TSPO, Isoform of F6YYU3, Translocator protein in Equus caballus [F6YYU3]

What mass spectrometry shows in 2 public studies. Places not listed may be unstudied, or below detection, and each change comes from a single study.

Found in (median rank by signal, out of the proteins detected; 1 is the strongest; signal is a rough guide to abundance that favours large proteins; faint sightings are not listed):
left atrium | #1400 of 3100 (1 study)
myofibroblasts | #1600 of 3200 (1 study)
right atrium | #2000 of 3000 (1 study)